# Mus musculus Edem3 ER degradation-enhancing alpha-mannosidase-like protein 3

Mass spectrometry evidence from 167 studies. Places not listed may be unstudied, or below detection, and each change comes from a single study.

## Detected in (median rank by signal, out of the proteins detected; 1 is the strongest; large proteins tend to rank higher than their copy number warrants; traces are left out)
• colon epithelium (Mus musculus with Citrobacter rodentium) | no. 1300 of 6300 (1 study)
• lung fibroblasts | no. 1500 of 7100 (1 study)
• MIN6 cells | no. 1600 of 5600 (2 studies, 1200 to 2000)
• Hepa 1-6 cells | no. 2000 of 7800 (1 study)
• lineage-negative bone marrow cells | no. 1500 of 4000 (1 study)
• hepatoma cells | no. 2200 of 8600 (1 study)
• pancreas | no. 2000 of 7000 (3 studies, 1400 to 2200)
• NSC-34 cells | no. 2000 of 6300 (1 study)
• N9 microglia | no. 2000 of 6300 (1 study)
• colon epithelial cells | no. 2000 of 5800 (4 studies, 1500 to 2300)
• mini-oocytes | no. 2100 of 6000 (1 study)
• small intestine | no. 2200 of 6900 (1 study)
• cortical astrocytes | no. 2300 of 6500 (1 study)
• B16-F10 cells | no. 2700 of 7400 (1 study)
• jejunum | no. 2800 of 7600 (2 studies, 2400 to 3200)
• GT1-7 cells | no. 2000 of 3700 (1 study)
• glomeruli | no. 3400 of 9700 (1 study)
• pancreatic islets | no. 2900 of 7200 (4 studies, 2100 to 3200)
• B16 cells | no. 2600 of 5600 (1 study)
• spinal cord macrophages | no. 3200 of 8400 (1 study)
• Y1 cells | no. 2000 of 3400 (1 study)
• C2C12 myotubes | no. 2600 of 5400 (2 studies, 2400 to 2700)
• sperm | no. 2400 of 4200 (1 study)
• pancreatic epithelial cells | no. 2700 of 5400 (1 study)
• fibroblasts | no. 3400 of 7900 (1 study)
• muscle stem cells | no. 3100 of 6900 (1 study)
• podocytes | no. 3300 of 7400 (1 study)
• full-grown oocytes | no. 2500 of 4200 (1 study)
• embryonic fibroblasts | no. 3200 of 6800 (13 studies, middle half 2900 to 3600)
• proximal colon | no. 3000 of 5900 (1 study)
• microglia | no. 3400 of 7400 (1 study)
• embryo head | no. 3400 of 7400 (1 study)
• colon | no. 3600 of 8200 (4 studies, 800 to 6800)
• gastric epithelial cells | no. 2700 of 4400 (1 study)
• primary myoblasts | no. 3100 of 6000 (1 study)
• immortalized bone marrow-derived macrophages | no. 2800 of 4900 (1 study)
• Neuro-2a cells | no. 3500 of 7200 (2 studies, 3100 to 3800)
• femur | no. 3200 of 6200 (1 study)
• cardiac outflow tract | no. 3200 of 6200 (1 study)
• B cells | no. 3500 of 7500 (1 study)
• ML-1 cells | no. 3500 of 7000 (1 study)
• gonadal white adipocytes | no. 3600 of 7600 (1 study)
• sublingual gland | no. 2600 of 3900 (1 study)
• retina | no. 3600 of 7300 (3 studies, 2100 to 4800)
• IMG microglial cells | no. 3800 of 8100 (1 study)
• C2C12 cells | no. 3300 of 6100 (2 studies, 3000 to 3600)
• hepatocytes | no. 3700 of 7700 (2 studies)
• kidney glomerulus | no. 4000 of 8800 (1 study)
• intestinal epithelial cells | no. 3600 of 7300 (1 study)
• intestine | no. 3700 of 7600 (3 studies, 1800 to 4600)
• Paneth cells | no. 2900 of 4600 (1 study)
• kidney tubules | no. 3500 of 6600 (1 study)
• embryonic stem cells | no. 3700 of 7000 (6 studies, 2600 to 4400)
• spinal cord stem cell cultures | no. 3900 of 7700 (1 study)
• liver | no. 3600 of 6500 (23 studies, middle half 2600 to 4300)
• Paneth cells (Mus musculus with Salmonella enterica) | no. 3000 of 4600 (1 study)
• small intestine epithelium | no. 3100 of 4900 (1 study)
• nucleus pulposus | no. 2900 of 4300 (1 study)
• ileum | no. 3500 of 6100 (1 study)
• spermatogonia | no. 3900 of 7300 (1 study)
• cortical neurons | no. 3800 of 6900 (3 studies, 3700 to 5700)
• tenocytes | no. 3600 of 6200 (1 study)
• bone marrow-derived macrophages | no. 4200 of 8000 (2 studies, 2900 to 5400)
• spermatocytes | no. 3900 of 7000 (1 study)
• cerebral cortex | no. 4200 of 7900 (2 studies, 3200 to 5100)
• blood progenitor cells | no. 4300 of 8300 (1 study)
• distal colon | no. 3700 of 6000 (1 study)
• bone marrow inflammatory monocytes | no. 3900 of 6700 (1 study)
• spinal cord neural stem cells | no. 3600 of 5400 (1 study)
• neuroblastoma tumor | no. 4500 of 8200 (2 studies, 4200 to 4700)
• hematopoietic progenitor cells | no. 4000 of 6600 (1 study)
• anterior presomitic mesoderm | no. 4400 of 7500 (1 study)
• forearm bone | no. 4000 of 6400 (1 study)
• LLC cells | no. 3700 of 5500 (1 study)
• epididymal white adipose tissue | no. 4100 of 6700 (2 studies, 3800 to 4500)
• ovary | no. 4200 of 6900 (2 studies, 4000 to 4400)
• somites | no. 4500 of 7500 (1 study)
• AML cells | no. 3900 of 5600 (1 study)
• γδT17 cells | no. 4100 of 6100 (1 study)
• large intestine | no. 4500 of 7300 (1 study)
• NIH-3T3 cells | no. 4400 of 6800 (1 study)
• posterior presomitic mesoderm | no. 4600 of 7400 (1 study)
• kidney | no. 4800 of 8200 (3 studies, 4300 to 5100)
• stomach | no. 4800 of 7700 (3 studies, 4700 to 5000)
• spleen | no. 5100 of 8500 (2 studies, 4900 to 5300)
• testis | no. 5300 of 8900 (2 studies, 4900 to 5600)
• mast cells | no. 4500 of 6600 (1 study)
• CD4+ T cells | no. 4700 of 7100 (1 study)
• cortex | no. 4600 of 6700 (1 study)
• brain | no. 5600 of 10000 (2 studies, 5300 to 5900)
• lung | no. 5200 of 8400 (3 studies, 3600 to 5600)
• dorsal root ganglion | no. 5300 of 8800 (2 studies, 4800 to 5900)
• pancreatic cancer cells | no. 4900 of 7100 (1 study)
• subcutaneous adipose tissue | no. 5400 of 8700 (1 study)
• hippocampal neurons | no. 5000 of 7300 (2 studies, 4400 to 5500)
• BV-2 cells | no. 5300 of 8100 (1 study)
• brain endothelial cells | no. 5100 of 7200 (1 study)
• visceral adipose tissue | no. 5600 of 8700 (1 study)
• primary neurons | no. 5800 of 9200 (1 study)

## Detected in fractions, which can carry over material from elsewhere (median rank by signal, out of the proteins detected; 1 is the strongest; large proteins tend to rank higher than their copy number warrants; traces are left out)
• mesothelial cells, membranes | no. 720 of 6000 (1 study)
• small intestinal epithelial cells, membranes | no. 1900 of 6400 (1 study)
• bone marrow, membranes | no. 2400 of 8500 (1 study)

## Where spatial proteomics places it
• endoplasmic reticulum and golgi apparatus | E14TG2a cells
• endoplasmic reticulum | cortical neurons

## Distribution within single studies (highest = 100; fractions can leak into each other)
• dorsal spinal cord 100, dorsal root ganglion 54, paw skin 36, sciatic nerve 35
• fractions of neural stem cells: nucleus 100, whole 69, cytosol 29
• fractions of 4T1 cells: motile vesicles 100, blebbisomes 18, 2800 g pellet 15, large extracellular vesicles 9, down to small extracellular vesicles 3

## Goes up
• splenic CD23+ B cells from mice, purified and stimulated in vitro | TLR9 ligand added vs none, in wild-type B cells stimulated with anti-IgM and anti-CD40 | 1.3-fold (n=4)
• B cells purified from lymph nodes of adult C57BL/6 mice | anti-CD40 + IL-4 (40 h) vs naive | 5.1-fold (n=3)
• B cells purified from lymph nodes of adult C57BL/6 mice | anti-IgM (40 h) vs naive | 3-fold (n=3)
• B cells purified from lymph nodes of adult C57BL/6 mice | anti-IgM + anti-CD40 (40 h) vs naive | 4.7-fold (n=3)
• B cells purified from lymph nodes of adult C57BL/6 mice | anti-IgM + anti-CD40 + IL-4 (40 h) vs naive | 4.9-fold (n=3)
• B cells purified from lymph nodes of adult C57BL/6 mice | anti-IgM + IL-4 (40 h) vs naive | 5.6-fold (n=3)
• primary CD4+ T cells from mice transduced with an empty vector | CD3/CD28 activation for 48 h vs non-stimulated, empty vector | 1.6-fold (n=4)
• CD8+ T cells from wild-type mice | CD3/CD28 stimulation for 48 h vs not stimulated, Foxk1 knockout | 1.6-fold (n=4)
• EpCAM+ colonic epithelial cells sorted from distal colon of C57BL/6 mice | wild-type C. rodentium-attached cells (6 dpi) vs uninfected | 1.5-fold (n=3)
• EpCAM+ colonic epithelial cells sorted from distal colon of C57BL/6 mice | CRM12 C. rodentium-attached cells (6 dpi) vs uninfected | 1.5-fold (n=3)
• mouse embryonic fibroblasts and early iPSC colonies during reprogramming with Yamanaka factors | CYLD-deficient vs wild-type, day 4 of reprogramming | 1.7-fold (n=3)
• inguinal white adipose tissue of adult male C57BL/6J mice | high-fat diet-induced obesity vs chow-fed control | 2.6-fold (n=5)
• intestinal epithelial cells isolated from the colon of mice | wild-type Citrobacter rodentium infection vs uninfected | 1.3-fold (n=2)
• mitochondria isolated from liver of adult C3H/HeJ mice | DEN-induced tumor vs saline-treated liver | 3.4-fold (n=8)
• mitochondria isolated from liver of adult C3H/HeJ mice | DEN-induced tumor vs nontumor tissue of DEN-treated mice | 2.8-fold (n=9)
• cytoplasmic fraction of livers from 3-month-old C57BL/6 mice | hepatocyte-specific Atg7 knockout vs control | 2.3-fold
• cytoplasmic fraction of livers from 3-month-old C57BL/6 mice | hepatocyte Atg7 knockout with p62 S351A vs control | 1.9-fold
• cytoplasmic fraction of livers from 3-month-old C57BL/6 mice | hepatocyte Atg7 knockout with p62 T352A vs control | 2-fold
• mouse embryonic fibroblast (MEF) cells | osmotic stress (sucrose 450 mosm/L, 24 h) vs control medium, both mock transfected | 1.8-fold (n=5)
• mouse embryonic fibroblast (MEF) cells | osmotic stress (sucrose 450 mosm/L, 24 h) vs control medium, both Bpgm knockdown | 2.1-fold (n=5)
• oocyte-like cells (mini-oocytes) induced in culture from mouse embryonic stem cells vs fully grown oocytes collected from ovaries of mice | 4F mini-oocytes (day 21) vs in vivo fully grown oocytes | 1.9-fold (n=3)

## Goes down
• mitochondria isolated from immortalized mouse brown adipocytes differentiated in culture | Mtch2 siRNA knockdown vs control siRNA | 1.8-fold (n=4)
• decellularized extracellular matrix of colon from mice | DSS colitis day 80 vs healthy | 6.2-fold (n=5)
• immortalized mouse embryonic fibroblasts | Lonp1 siRNA knockdown (48 h) vs non-targeting siRNA | quantified only in control (n=3)
• immortalized mouse embryonic fibroblasts | Clpp knockout plus Lonp1 knockdown vs control | quantified only in control (n=3)
• immortalized mouse embryonic fibroblasts | Lonp1 siRNA knockdown vs non-targeting siRNA, both in Clpp knockout cells | quantified only in CLPP KO (n=3)
• kidney of C57BL/6J mice | 4 weeks vs 1 week of age | 1.7-fold (n=10)
• liver of C57BL/6J mice | 4 weeks vs 1 week of age | 1.6-fold (n=10)
• mouse macrophages in culture | Neisseria OMVs (50 µg/mL, 24 h) vs PBS | 1.8-fold (n=3)
• allograft tumors of mouse melanoma cells grown in C57BL/6 mice | Ndufs4 knockout vs non-targeting control | 1.4-fold (n=4)
• pancreas of mice | cerulein-induced acute pancreatitis vs sham | 1.7-fold (n=6)

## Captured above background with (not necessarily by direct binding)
• streptavidin pull-downs from mouse MuTuDC dendritic cells expressing TurboID-IRAP | biotin added vs no biotin, after yeast cell uptake | quantified only in with biotin (n=4)

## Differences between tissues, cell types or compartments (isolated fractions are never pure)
• extracellular vesicles from mouse 4T1 breast cancer cells | MoVes vs small EVs | 34-fold higher (n=3)
• extracellular vesicles from mouse 4T1 breast cancer cells | MoVes vs large EVs | 8.7-fold higher (n=3)
• Mus musculus | dorsal spinal cord vs dorsal root ganglia | 1.9-fold higher (n=6)
• Mus musculus | kidney vs brain | 1.6-fold higher (n=2)
• Mus musculus | liver vs brain | 1.6-fold higher (n=2)
• mouse neural stem cells | nucleus vs cytosol | 3.2-fold higher (n=4)